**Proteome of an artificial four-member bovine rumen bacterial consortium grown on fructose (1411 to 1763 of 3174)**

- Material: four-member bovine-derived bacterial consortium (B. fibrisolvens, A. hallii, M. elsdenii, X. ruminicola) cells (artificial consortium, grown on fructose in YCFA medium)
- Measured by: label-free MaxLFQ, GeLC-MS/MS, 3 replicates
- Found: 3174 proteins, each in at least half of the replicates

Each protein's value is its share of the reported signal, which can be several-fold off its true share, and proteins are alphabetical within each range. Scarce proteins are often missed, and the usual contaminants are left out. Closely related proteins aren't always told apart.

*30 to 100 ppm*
- YlbF family regulator (AVO73484.1) from Megasphaera elsdenii
- hydrogenase (AVO73495.1) from Megasphaera elsdenii
- type III-A CRISPR-associated RAMP protein Csm3 (AVO73602.1) from Megasphaera elsdenii
- type III-A CRISPR-associated protein Csm2 (AVO73603.1) from Megasphaera elsdenii
- 4Fe-4S dicluster domain-containing protein (AVO73660.1) from Megasphaera elsdenii
- class I SAM-dependent methyltransferase (AVO73671.1) from Megasphaera elsdenii
- bifunctional tRNA (adenosine(37)-N6)-threonylcarbamoyltransferase complex ATPase subunit type 1 TsaE/phosphotransferase (AVO73695.1) from Megasphaera elsdenii
- 50S ribosomal protein L28 (AVO73719.1) from Megasphaera elsdenii
- redox-regulated ATPase YchF (AVO73737.1) from Megasphaera elsdenii
- 3-deoxy-manno-octulosonate cytidylyltransferase (AVO73779.1) from Megasphaera elsdenii
- 3-hydroxyacyl-[acyl-carrier-protein] dehydratase FabZ (AVO73786.1) from Megasphaera elsdenii
- nickel-dependent lactate racemase (AVO73793.1) from Megasphaera elsdenii
- CTP synthase (AVO73844.1) from Megasphaera elsdenii
- arginine--tRNA ligase (AVO73845.1) from Megasphaera elsdenii
- HAD family hydrolase (AVO73866.1) from Megasphaera elsdenii
- amino acid ABC transporter substrate-binding protein (AVO73887.1) from Megasphaera elsdenii
- hypothetical protein C6362_02400 (AVO73890.1) from Megasphaera elsdenii
- hypothetical protein C6362_02410 (AVO73892.1) from Megasphaera elsdenii
- histidinol dehydrogenase (AVO73916.1) from Megasphaera elsdenii
- desulfoferrodoxin (AVO73946.1) from Megasphaera elsdenii
- 3-dehydroquinate synthase (AVO73963.1) from Megasphaera elsdenii
- polysaccharide deacetylase (AVO73966.1) from Megasphaera elsdenii
- methionine--tRNA ligase (AVO74061.1) from Megasphaera elsdenii
- hydrogenase expression/formation protein HypE (AVO74114.1) from Megasphaera elsdenii
- nitrogen fixation protein NifH (AVO74120.1) from Megasphaera elsdenii
- diaminopimelate epimerase (AVO74152.1) from Megasphaera elsdenii
- basic amino acid ABC transporter substrate-binding protein (AVO74182.1) from Megasphaera elsdenii
- beta-Ala-His dipeptidase (AVO74226.1) from Megasphaera elsdenii
- serine/threonine protein phosphatase (AVO74250.1) from Megasphaera elsdenii
- (Fe-S)-binding protein (AVO74301.1) from Megasphaera elsdenii
- adenylosuccinate lyase (AVO74338.1) from Megasphaera elsdenii
- hypothetical protein C6362_05135 (AVO74368.1) from Megasphaera elsdenii
- 2-dehydropantoate 2-reductase (AVO74396.1) from Megasphaera elsdenii
- iron hydrogenase (AVO74403.1) from Megasphaera elsdenii
- DNA-directed RNA polymerase subunit beta' (AVO74413.1) from Megasphaera elsdenii
- capsular biosynthesis protein (AVO74459.1) from Megasphaera elsdenii
- nucleotide sugar dehydrogenase (AVO74466.1) from Megasphaera elsdenii
- methylenetetrahydrofolate reductase (AVO74499.1) from Megasphaera elsdenii
- phosphoglucosamine mutase (AVO74526.1) from Megasphaera elsdenii
- bifunctional pyr operon transcriptional regulator/uracil phosphoribosyltransferase PyrR (AVO74536.1) from Megasphaera elsdenii
- serine--tRNA ligase (AVO74545.1) from Megasphaera elsdenii
- pantetheine-phosphate adenylyltransferase (AVO74586.1) from Megasphaera elsdenii
- 4-hydroxy-tetrahydrodipicolinate reductase (AVO74648.1) from Megasphaera elsdenii
- aspartate-semialdehyde dehydrogenase (AVO74649.1) from Megasphaera elsdenii
- signal recognition particle protein (AVO74671.1) from Megasphaera elsdenii
- methylmalonyl-CoA carboxyltransferase (AVO74689.1) from Megasphaera elsdenii
- D-alanine--D-alanine ligase (AVO74790.1) from Megasphaera elsdenii
- tryptophan--tRNA ligase (AVO74825.1) from Megasphaera elsdenii
- sulfurtransferase-like selenium metabolism protein YedF (AVO74871.1) from Megasphaera elsdenii
- tRNA threonylcarbamoyladenosine dehydratase (AVO74900.1) from Megasphaera elsdenii
- NADH-flavin reductase (AVO74921.1) from Megasphaera elsdenii
- NADP-dependent malic enzyme (AVO74940.1) from Megasphaera elsdenii
- YhcH/YjgK/YiaL family protein (AVO74977.1) from Megasphaera elsdenii
- MBL fold metallo-hydrolase (AVO75004.1) from Megasphaera elsdenii
- peptidase M23 (AVO75021.1) from Megasphaera elsdenii
- glutamate-5-semialdehyde dehydrogenase (AVO75026.1) from Megasphaera elsdenii
- ribosome silencing factor (AVO75030.1) from Megasphaera elsdenii
- CBS domain-containing protein (AVO75034.1) from Megasphaera elsdenii
- molecular chaperone HtpG (AVO75039.1) from Megasphaera elsdenii
- dihydrolipoamide dehydrogenase (AVO75062.1) from Megasphaera elsdenii
- 30S ribosomal protein S21 (AVO75177.1) from Megasphaera elsdenii
- alpha-D-glucose phosphate-specific phosphoglucomutase (AVO75182.1) from Megasphaera elsdenii
- methenyltetrahydrofolate cyclohydrolase (AVO75254.1) from Megasphaera elsdenii
- glutamate racemase (AVO75302.1) from Megasphaera elsdenii
- riboflavin synthase (AVO75333.1) from Megasphaera elsdenii
- phosphodiesterase (AVO75402.1) from Megasphaera elsdenii
- thiamine pyridinylase (AVO75406.1) from Megasphaera elsdenii
- phosphoribosylformylglycinamidine cyclo-ligase (AVO75439.1) from Megasphaera elsdenii
- ATP-dependent protease ATPase subunit HslU (AVO75530.1) from Megasphaera elsdenii
- ribonuclease M5 (AVO75540.1) from Megasphaera elsdenii
- putative septum site-determining protein divIVA (CCC72413.1) from Megasphaera elsdenii
- CS1D02G181000.1.cds1
- CS2D02G584400.2
- CS3B02G574700.1
- CS4B02G140300.2
- CS5A02G108000.1
- CS5A02G457500.1.cds1
- CS5B02G172000.1.cds1
- CS6D02G283300.1.cds1
- ABC-2 type transport system ATP-binding protein (SHH02520.1) from Butyrivibrio fibrisolvens
- 3-isopropylmalate dehydrogenase (SHH02998.1) from Butyrivibrio fibrisolvens
- preprotein translocase subunit YajC (SHH03040.1) from Butyrivibrio fibrisolvens
- chorismate synthase (SHH03162.1) from Butyrivibrio fibrisolvens
- hypothetical protein SAMN02745229_00079 (SHH04570.1) from Butyrivibrio fibrisolvens
- peroxiredoxin Q/BCP (SHH06230.1) from Butyrivibrio fibrisolvens
- conserved hypothetical protein, ribA/ribD-fused (SHH13067.1) from Butyrivibrio fibrisolvens
- cystathione beta-lyase (SHH13842.1) from Butyrivibrio fibrisolvens
- ribonucrease Y (SHH41036.1) from Butyrivibrio fibrisolvens
- TIGR03943 family protein (SHH43197.1) from Butyrivibrio fibrisolvens
- L-rhamnose isomerase (SHH46465.1) from Butyrivibrio fibrisolvens
- signal recognition particle subunit FFH/SRP54 (srp54) (SHH48013.1) from Butyrivibrio fibrisolvens
- ribosome biogenesis GTPase A (SHH48393.1) from Butyrivibrio fibrisolvens
- SHH48467.1 from Butyrivibrio fibrisolvens
- hypothetical protein SAMN02745229_00605 (SHH53460.1) from Butyrivibrio fibrisolvens
- 16S rRNA (cytosine1402-N4)-methyltransferase (SHH54329.1) from Butyrivibrio fibrisolvens
- MraZ protein (SHH54367.1) from Butyrivibrio fibrisolvens
- DNA-binding response regulator, OmpR family, contains REC and winged-helix (wHTH) domain (SHH55442.1) from Butyrivibrio fibrisolvens
- Sugar phosphate isomerase/epimerase (SHH66607.1) from Butyrivibrio fibrisolvens
- 3'-5' exoribonuclease (SHH68075.1) from Butyrivibrio fibrisolvens
- 3-methyl-2-oxobutanoate hydroxymethyltransferase (SHH68815.1) from Butyrivibrio fibrisolvens
- protein of unknown function (SHH69707.1) from Butyrivibrio fibrisolvens
- N-carbamoylputrescine amidase (SHH69892.1) from Butyrivibrio fibrisolvens
- hypothetical protein SAMN02745229_00868 (SHH70154.1) from Butyrivibrio fibrisolvens
- ATP-dependent Clp protease ATP-binding subunit ClpX (SHH70846.1) from Butyrivibrio fibrisolvens
- glutamine amidotransferase (SHH82358.1) from Butyrivibrio fibrisolvens
- MoxR-like ATPase (SHH82556.1) from Butyrivibrio fibrisolvens
- aspartate carbamoyltransferase regulatory subunit (SHH83031.1) from Butyrivibrio fibrisolvens
- aspartate carbamoyltransferase (SHH83063.1) from Butyrivibrio fibrisolvens
- NAD(P)H-dependent flavin oxidoreductase YrpB, nitropropane dioxygenase family (SHH84669.1) from Butyrivibrio fibrisolvens
- alpha-D-xyloside xylohydrolase (SHH84717.1) from Butyrivibrio fibrisolvens
- putative aldouronate transport system permease protein (SHH85093.1) from Butyrivibrio fibrisolvens
- Lysophospholipase L1 (SHH85822.1) from Butyrivibrio fibrisolvens
- Protein of unknown function (SHH88557.1) from Butyrivibrio fibrisolvens
- DNA-binding protein HU-beta (SHH93898.1) from Butyrivibrio fibrisolvens
- probable phosphoglycerate mutase (SHH94044.1) from Butyrivibrio fibrisolvens
- hypothetical protein SAMN02745229_01273 (SHH94493.1) from Butyrivibrio fibrisolvens
- hypothetical protein SAMN02745229_01284 (SHH94686.1) from Butyrivibrio fibrisolvens
- prepilin-type N-terminal cleavage/methylation domain-containing protein (SHH94768.1) from Butyrivibrio fibrisolvens
- UDP-glucose 4-epimerase (SHI03297.1) from Butyrivibrio fibrisolvens
- UDP-4-amino-4-deoxy-L-arabinose formyltransferase / UDP-glucuronic acid dehydrogenase (UDP-4-keto-hexauronic acid decarboxylating) (SHI03554.1) from Butyrivibrio fibrisolvens
- N-acylneuraminate cytidylyltransferase (SHI04039.1) from Butyrivibrio fibrisolvens
- dCMP deaminase (SHI04511.1) from Butyrivibrio fibrisolvens
- Spore germination protein YaaH (SHI04586.1) from Butyrivibrio fibrisolvens
- hypothetical protein SAMN02745229_01469 (SHI11147.1) from Butyrivibrio fibrisolvens
- Predicted transcriptional regulator (SHI11478.1) from Butyrivibrio fibrisolvens
- large subunit ribosomal protein L20 (SHI11560.1) from Butyrivibrio fibrisolvens
- Negative regulator of genetic competence, sporulation and motility (SHI11636.1) from Butyrivibrio fibrisolvens
- LPXTG-motif cell wall anchor domain-containing protein/fimbrial isopeptide formation D2 domain-containing protein (SHI11709.1) from Butyrivibrio fibrisolvens
- SHI11772.1 from Butyrivibrio fibrisolvens
- hydrogenase nickel incorporation protein HypB (SHI11820.1) from Butyrivibrio fibrisolvens
- Chromosome segregation protein Spo0J, contains ParB-like nuclease domain (SHI12742.1) from Butyrivibrio fibrisolvens
- 4Fe-4S dicluster domain-containing protein (SHI12912.1) from Butyrivibrio fibrisolvens
- UDPglucose 6-dehydrogenase (SHI12994.1) from Butyrivibrio fibrisolvens
- Coenzyme PQQ synthesis protein D (PqqD) (SHI13319.1) from Butyrivibrio fibrisolvens
- CTP synthase (SHI13875.1) from Butyrivibrio fibrisolvens
- hypothetical protein SAMN02745229_01656 (SHI13895.1) from Butyrivibrio fibrisolvens
- Protein of unknown function (SHI13960.1) from Butyrivibrio fibrisolvens
- hypothetical protein SAMN02745229_01668 (SHI15036.1) from Butyrivibrio fibrisolvens
- RNA polymerase primary sigma factor (SHI15088.1) from Butyrivibrio fibrisolvens
- two-component system, chemotaxis family, sensor kinase CheA (SHI15358.1) from Butyrivibrio fibrisolvens
- mannonate dehydratase (SHI15774.1) from Butyrivibrio fibrisolvens
- hypothetical protein SAMN02745229_01746 (SHI15803.1) from Butyrivibrio fibrisolvens
- beta-N-acetylhexosaminidase (SHI16806.1) from Butyrivibrio fibrisolvens
- tRNA threonylcarbamoyladenosine biosynthesis protein TsaE (SHI17585.1) from Butyrivibrio fibrisolvens
- HDIG domain-containing protein (SHI17812.1) from Butyrivibrio fibrisolvens
- UDP-N-acetylglucosamine 1-carboxyvinyltransferase (SHI17832.1) from Butyrivibrio fibrisolvens
- Acetyl esterase/lipase (SHI18291.1) from Butyrivibrio fibrisolvens
- dihydropteroate synthase (SHI18622.1) from Butyrivibrio fibrisolvens
- GAF domain-containing protein (SHI18868.1) from Butyrivibrio fibrisolvens
- Cytidylate kinase (SHI20015.1) from Butyrivibrio fibrisolvens
- branched-chain amino acid transport system ATP-binding protein (SHI20021.1) from Butyrivibrio fibrisolvens
- branched-chain amino acid transport system ATP-binding protein (SHI20028.1) from Butyrivibrio fibrisolvens
- dipeptidase (SHI20070.1) from Butyrivibrio fibrisolvens
- putative protease (SHI20589.1) from Butyrivibrio fibrisolvens
- thiamine biosynthesis protein ThiI (SHI20696.1) from Butyrivibrio fibrisolvens
- ribosomal protein L11 methyltransferase (SHI20726.1) from Butyrivibrio fibrisolvens
- L-amino acid N-acyltransferase YncA (SHI21824.1) from Butyrivibrio fibrisolvens
- DNA gyrase subunit A (SHI23138.1) from Butyrivibrio fibrisolvens
- 16S rRNA (guanine966-N2)-methyltransferase (SHI23145.1) from Butyrivibrio fibrisolvens
- Phosphopantetheine adenylyltransferase (SHI23152.1) from Butyrivibrio fibrisolvens
- N-acetylmuramoyl-L-alanine amidase (SHI23166.1) from Butyrivibrio fibrisolvens
- ATP phosphoribosyltransferase (SHI23204.1) from Butyrivibrio fibrisolvens
- SSU ribosomal protein S21P (SHI24093.1) from Butyrivibrio fibrisolvens
- alanine racemase (SHI24196.1) from Butyrivibrio fibrisolvens
- Acetyltransferase (GNAT) domain-containing protein (SHI25052.1) from Butyrivibrio fibrisolvens
- 2-C-methyl-D-erythritol 2,4-cyclodiphosphate synthase (SHI25337.1) from Butyrivibrio fibrisolvens
- peptide chain release factor 1 (SHI25388.1) from Butyrivibrio fibrisolvens
- N-acetyl-gamma-glutamyl-phosphate reductase (SHI25440.1) from Butyrivibrio fibrisolvens
- glutamate N-acetyltransferase (SHI25453.1) from Butyrivibrio fibrisolvens
- fumarate hydratase subunit alpha (SHI25858.1) from Butyrivibrio fibrisolvens
- nitrogen fixation protein NifU (SHI25986.1) from Butyrivibrio fibrisolvens
- CubicO group peptidase, beta-lactamase class C family (SHI26057.1) from Butyrivibrio fibrisolvens
- hypothetical protein SAMN02745229_02551 (SHI26288.1) from Butyrivibrio fibrisolvens
- small subunit ribosomal protein S19 (SHI27021.1) from Butyrivibrio fibrisolvens
- protein translocase subunit secY/sec61 alpha (SHI27112.1) from Butyrivibrio fibrisolvens
- small subunit ribosomal protein S11 (SHI27143.1) from Butyrivibrio fibrisolvens
- SHI27649.1 from Butyrivibrio fibrisolvens
- hypothetical protein SAMN02745229_02663 (SHI27689.1) from Butyrivibrio fibrisolvens
- DNA helicase/exodeoxyribonuclease V, subunit A (SHI27813.1) from Butyrivibrio fibrisolvens
- Macrophage migration inhibitory factor (MIF) (SHI28057.1) from Butyrivibrio fibrisolvens
- dTDP-4-dehydrorhamnose 3,5-epimerase (SHI28332.1) from Butyrivibrio fibrisolvens
- Ig-like domain (group 2) (SHI28357.1) from Butyrivibrio fibrisolvens
- CDP-glucose 4,6-dehydratase (SHI28400.1) from Butyrivibrio fibrisolvens
- ornithine carbamoyltransferase (SHI28872.1) from Butyrivibrio fibrisolvens
- hypothetical protein SAMN02745229_02806 (SHI28908.1) from Butyrivibrio fibrisolvens
- mannose-1-phosphate guanylyltransferase (SHI31614.1) from Butyrivibrio fibrisolvens
- Guanylate kinase (SHI34596.1) from Butyrivibrio fibrisolvens
- RNA methyltransferase, TrmH family (SHI36343.1) from Butyrivibrio fibrisolvens
- beta-galactosidase (SHI40120.1) from Butyrivibrio fibrisolvens
- oligopeptide transport system substrate-binding protein (SHI42133.1) from Butyrivibrio fibrisolvens
- TIGR01440 family protein (SHI45658.1) from Butyrivibrio fibrisolvens
- D-methionine transport system substrate-binding protein (SHI46203.1) from Butyrivibrio fibrisolvens
- Glycosidase (SHI47113.1) from Butyrivibrio fibrisolvens
- hypothetical protein SAMN02745229_03148 (SHI47229.1) from Butyrivibrio fibrisolvens
- DNA-binding transcriptional regulator, MarR family (SHI49161.1) from Butyrivibrio fibrisolvens
- UDP-N-acetylmuramate dehydrogenase (SHI52050.1) from Butyrivibrio fibrisolvens
- catabolite repression HPr-like protein (SHI52174.1) from Butyrivibrio fibrisolvens
- F-type H+-transporting ATPase subunit c (SHI53361.1) from Butyrivibrio fibrisolvens
- Lyzozyme M1 (1,4-beta-N-acetylmuramidase), GH25 family (SHI53760.1) from Butyrivibrio fibrisolvens
- beta-galactosidase (SHI55471.1) from Butyrivibrio fibrisolvens
- chromosomal replication initiator protein (SHI56252.1) from Butyrivibrio fibrisolvens
- PhoH-like ATPase (SHI56946.1) from Butyrivibrio fibrisolvens
- LD-carboxypeptidase LdcB, LAS superfamily (SHI58143.1) from Butyrivibrio fibrisolvens
- ribosome maturation factor RimP (SHI58799.1) from Butyrivibrio fibrisolvens
- Ribosomal protein L7Ae (SHI58950.1) from Butyrivibrio fibrisolvens
- Cell wall-associated hydrolase, NlpC family (SHI72552.1) from Butyrivibrio fibrisolvens
- F-type H+-transporting ATPase subunit gamma (SHI77936.1) from Butyrivibrio fibrisolvens
- putative ABC transport system ATP-binding protein (SHI80460.1) from Butyrivibrio fibrisolvens
- MoxR-like ATPase (SHI80781.1) from Butyrivibrio fibrisolvens
- Glycosyl hydrolases family 43 (SHI82930.1) from Butyrivibrio fibrisolvens
- Enterochelin esterase (SHI83117.1) from Butyrivibrio fibrisolvens
- shikimate kinase (SHI84278.1) from Butyrivibrio fibrisolvens
- transcriptional regulator, TetR family (SHI84330.1) from Butyrivibrio fibrisolvens
- 4-hydroxy-3-methylbut-2-enyl diphosphate reductase (SHI84498.1) from Butyrivibrio fibrisolvens
- citrate synthase (SHI85242.1) from Butyrivibrio fibrisolvens
- AhpC/TSA family protein (SHI85523.1) from Butyrivibrio fibrisolvens
- SecD/SecF fusion protein (SHI89980.1) from Butyrivibrio fibrisolvens
- transcriptional regulator, TetR family (SHI92655.1) from Butyrivibrio fibrisolvens
- 4-alpha-glucanotransferase (SHI92754.1) from Butyrivibrio fibrisolvens
- endoglucanase (SHI93876.1) from Butyrivibrio fibrisolvens
- Membrane protease subunit, stomatin/prohibitin family, contains C-terminal Zn-ribbon domain (SHI96412.1) from Butyrivibrio fibrisolvens
- hypothetical protein SAMN02745229_03947 (SHI99385.1) from Butyrivibrio fibrisolvens
- DNA-binding transcriptional regulator, LysR family (SHJ01198.1) from Butyrivibrio fibrisolvens
- Diadenosine tetraphosphate (Ap4A) hydrolase (SHJ02962.1) from Butyrivibrio fibrisolvens
- glutamate-5-semialdehyde dehydrogenase (SHJ04735.1) from Butyrivibrio fibrisolvens
- rhamnosyltransferase (SHJ06074.1) from Butyrivibrio fibrisolvens
- hypothetical protein SAMN02745229_04046 (SHJ06167.1) from Butyrivibrio fibrisolvens
- Phosphotransferase enzyme family protein (SHJ09168.1) from Butyrivibrio fibrisolvens
- probable phosphoglycerate mutase (SHJ10832.1) from Butyrivibrio fibrisolvens
- ketol-acid reductoisomerase (WP_005346657.1) from Anaerobutyricum hallii
- 50S ribosomal protein L18 (WP_005347549.1)
- DNA topoisomerase (ATP-hydrolyzing) subunit B (WP_013063082.1)
- methylmalonyl-CoA mutase (WP_013063112.1) from Prevotella ruminicola
- tRNA (guanosine(37)-N1)-methyltransferase TrmD (WP_013063161.1)
- cell division protein FtsZ (WP_013063184.1)
- aminopeptidase P family protein (WP_013063221.1) from Prevotella ruminicola
- ribose-phosphate pyrophosphokinase (WP_013063227.1)
- hypothetical protein (WP_013063253.1) from Prevotella ruminicola
- glycine dehydrogenase subunit 2 (WP_013063268.1) from Prevotella ruminicola
- 50S ribosomal protein L13 (WP_013063360.1)
- hypothetical protein (WP_013063458.1)
- alpha-N-arabinofuranosidase (WP_013063521.1) from Prevotella ruminicola
- aminoacyl-histidine dipeptidase (WP_013063528.1) from Prevotella ruminicola
- polysaccharide biosynthesis protein (WP_013063553.1) from Prevotella ruminicola
- CinA family protein (WP_013063611.1)
- transcription termination factor Rho (WP_013063615.1) from Prevotella ruminicola
- ROK family protein (WP_013063637.1) from Prevotella ruminicola
- HIT family protein (WP_013063665.1) from Prevotella ruminicola
- flavodoxin family protein (WP_013063683.1)
- response regulator transcription factor (WP_013063705.1)
- F0F1 ATP synthase subunit alpha (WP_013063841.1)
- histidine--tRNA ligase (WP_013063851.1) from Prevotella ruminicola
- AMP-binding protein (WP_013063867.1) from Prevotella ruminicola
- peptide chain release factor 1 (WP_013063878.1)
- lipoprotein (WP_013063898.1)
- glycine cleavage system aminomethyltransferase GcvT (WP_013063972.1)
- UDP-N-acetylmuramate--L-alanine ligase (WP_013064026.1) from Prevotella ruminicola
- (d)CMP kinase (WP_013064051.1) from Prevotella ruminicola
- winged helix-turn-helix domain-containing protein (WP_013064089.1) from Prevotella ruminicola
- lactate utilization protein (WP_013064110.1) from Prevotella ruminicola
- peptidylprolyl isomerase (WP_013064135.1) from Prevotella ruminicola
- phenylalanine--tRNA ligase subunit beta (WP_013064139.1) from Prevotella ruminicola
- pantoate--beta-alanine ligase (WP_013064169.1) from Prevotella ruminicola
- TrpB-like pyridoxal phosphate-dependent enzyme (WP_013064193.1)
- phosphomethylpyrimidine synthase ThiC (WP_013064194.1) from Prevotella ruminicola
- hypothetical protein (WP_013064218.1) from Prevotella ruminicola
- GNAT family N-acetyltransferase (WP_013064261.1)
- shikimate dehydrogenase (WP_013064311.1) from Prevotella ruminicola
- RagB/SusD family nutrient uptake outer membrane protein (WP_013064349.1) from Prevotella ruminicola
- hypothetical protein (WP_013064364.1)
- phenylalanine--tRNA ligase subunit alpha (WP_013064371.1)
- zinc-binding alcohol dehydrogenase family protein (WP_013064398.1) from Prevotella ruminicola
- HD domain-containing protein (WP_013064404.1)
- ParA family protein (WP_013064416.1) from Prevotella ruminicola
- exodeoxyribonuclease III (WP_013064433.1) from Prevotella ruminicola
- ATP-binding cassette domain-containing protein (WP_013064500.1)
- bifunctional phosphoribosyl-AMP cyclohydrolase/phosphoribosyl-ATP diphosphatase HisIE (WP_013064526.1)
- 4-hydroxy-tetrahydrodipicolinate reductase (WP_013064531.1) from Prevotella ruminicola
- 6-phosphofructokinase (WP_013064537.1)
- DUF4831 family protein (WP_013064539.1) from Prevotella ruminicola
- carboxylating nicotinate-nucleotide diphosphorylase (WP_013064555.1)
- Fe-S cluster assembly ATPase SufC (WP_013064590.1)
- transcription elongation factor GreA (WP_013064600.1)
- peptide deformylase (WP_013064617.1)
- carbohydrate kinase (WP_013064637.1) from Prevotella ruminicola
- hypothetical protein (WP_013064641.1) from Prevotella ruminicola
- proline--tRNA ligase (WP_013064667.1)
- phenylacetate--CoA ligase (WP_013064721.1)
- L-arabinose isomerase (WP_013064727.1) from Prevotella ruminicola
- 30S ribosomal protein S4 (WP_013064747.1)
- dTDP-4-dehydrorhamnose 3,5-epimerase (WP_013064752.1) from Prevotella ruminicola
- 30S ribosomal protein S18 (WP_013064765.1)
- OmpH family outer membrane protein (WP_013064789.1) from Prevotella ruminicola
- UDP-3-O-(3-hydroxymyristoyl)glucosamine N-acyltransferase (WP_013064825.1)
- bifunctional 3-deoxy-7-phosphoheptulonate synthase/chorismate mutase type II (WP_013064980.1)
- pyruvate kinase (WP_013064982.1) from Prevotella ruminicola
- DUF2027 domain-containing protein (WP_013065031.1)
- cell division protein FtsA (WP_013065058.1)
- hypothetical protein (WP_013065143.1) from Prevotella ruminicola
- alpha/beta hydrolase (WP_013065179.1) from Prevotella ruminicola
- peptidase C69 (WP_013065181.1) from Prevotella ruminicola
- succinate CoA transferase (WP_013065192.1)
- phosphoribosylformylglycinamidine synthase (WP_013065273.1) from Prevotella ruminicola
- OmpH family outer membrane protein (WP_013065295.1) from Prevotella ruminicola
- bifunctional methylenetetrahydrofolate dehydrogenase/methenyltetrahydrofolate cyclohydrolase FolD (WP_013065317.1) from Prevotella ruminicola
- winged helix-turn-helix transcriptional regulator (WP_013065330.1)
- hypothetical protein (WP_013065334.1)
- NADH-quinone oxidoreductase subunit B (WP_013065348.1) from Prevotella ruminicola
- cysteine--tRNA ligase (WP_013065397.1) from Prevotella ruminicola
- 3-deoxy-manno-octulosonate cytidylyltransferase (WP_013065425.1)
- S9 family peptidase (WP_013065467.1) from Prevotella ruminicola
- helix-turn-helix transcriptional regulator (WP_013065526.1) from Prevotella ruminicola
- lysine--tRNA ligase (WP_013065558.1) from Prevotella ruminicola
- D-alanine--D-alanine ligase (WP_013065606.1) from Prevotella ruminicola
- hypothetical protein (WP_013065615.1) from Prevotella ruminicola
- type II 3-dehydroquinate dehydratase (WP_013065627.1)
- 50S ribosomal protein L17 (WP_013065636.1)
- glucuronate isomerase (WP_013065670.1)
- NAD-dependent epimerase/dehydratase family protein (WP_014015799.1) from Megasphaera elsdenii
- acyl-CoA dehydrogenase (WP_021906453.1)
- 30S ribosomal protein S5 (WP_021907837.1)
- 30S ribosomal protein S2 (WP_021907933.1)
- 30S ribosomal protein S5 (WP_028902366.1)
- alanine--tRNA ligase (WP_028907269.1)
- AAA family ATPase (WP_033150090.1)
- Crp/Fnr family transcriptional regulator (WP_033150833.1)
- cytidine deaminase (WP_033150890.1)
- C1 family peptidase (WP_041385587.1)
- serine/threonine-protein phosphatase (WP_041385603.1)
- M3 family metallopeptidase (WP_041385624.1) from Prevotella ruminicola
- endonuclease (WP_041385868.1) from Prevotella ruminicola
- DUF4981 domain-containing protein (WP_041385948.1) from Prevotella ruminicola
- glycosyl hydrolase (WP_041386050.1) from Prevotella ruminicola
- polyketide cyclase (WP_041386218.1) from Prevotella ruminicola
- M13 family metallopeptidase (WP_041386276.1) from Prevotella ruminicola
- acetyl-CoA carboxylase (WP_041386292.1) from Prevotella ruminicola
- AAA family ATPase (WP_041386415.1) from Prevotella ruminicola
- endonuclease/exonuclease/phosphatase family protein (WP_041386744.1) from Prevotella ruminicola
- electron transfer flavoprotein subunit alpha/FixB family protein (WP_044921142.1)
- alpha/beta hydrolase (WP_049769120.1)
- enoyl-CoA hydratase (WP_096238951.1) from Anaerobutyricum hallii
- ornithine carbamoyltransferase (WP_096238994.1)
- pyruvate:ferredoxin (flavodoxin) oxidoreductase (WP_096239028.1) from Anaerobutyricum hallii
- chaperonin GroEL (WP_096240551.1) from Anaerobutyricum hallii
- 30S ribosomal protein S8 (WP_096241126.1) from Anaerobutyricum hallii
- 50S ribosomal protein L3 (WP_096241128.1)
- elongation factor G (WP_096241212.1)
- propanediol/glycerol family dehydratase large subunit (WP_096241303.1) from Anaerobutyricum hallii
- DUF4842 domain-containing protein (WP_143040051.1) from Prevotella ruminicola
- alpha-N-arabinofuranosidase (WP_143040096.1) from Prevotella ruminicola
- RagB/SusD family nutrient uptake outer membrane protein (WP_143040133.1) from Prevotella ruminicola
- carboxylesterase family protein (WP_148214888.1) from Prevotella ruminicola
- hypothetical protein (WP_148214894.1) from Prevotella ruminicola